# AK6, Adenylate kinase isoenzyme 6, Gallus gallus

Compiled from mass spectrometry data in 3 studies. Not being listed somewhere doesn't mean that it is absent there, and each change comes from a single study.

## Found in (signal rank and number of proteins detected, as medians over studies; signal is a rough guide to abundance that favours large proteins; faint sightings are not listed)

- DT40 cells  #2600 of 5100 (2 studies, 2400 to 2700)
- midbrain  #3100 of 5800 (1 study)

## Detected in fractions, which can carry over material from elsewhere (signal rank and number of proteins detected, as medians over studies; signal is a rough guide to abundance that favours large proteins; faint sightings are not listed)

- DT40 cells, chromatin  #1500 of 5700 (1 study)